# Rattus norvegicus Tcaf1 – TRPM8 channel-associated factor 1

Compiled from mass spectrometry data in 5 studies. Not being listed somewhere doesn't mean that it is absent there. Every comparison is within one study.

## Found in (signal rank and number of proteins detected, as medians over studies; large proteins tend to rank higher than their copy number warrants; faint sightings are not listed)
RCS cells  rank 1300 of 3400 (1 study)
spinal cord  rank 2200 of 7100 (1 study)
heart primordium  rank 3900 of 7200 (1 study)
primitive heart tube  rank 4300 of 7100 (1 study)
bone marrow mesenchymal stromal cells  rank 4500 of 7300 (1 study)
INS-1E cells  rank 5900 of 10000 (1 study)

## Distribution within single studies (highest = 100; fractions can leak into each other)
fractions of INS-1E cells: cytoplasm 100, whole 38, nucleus 19, membranes 19

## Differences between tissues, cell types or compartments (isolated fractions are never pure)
Rattus norvegicus INS-1E cells; cytoplasm vs total lysate: 1.9x higher (n=3)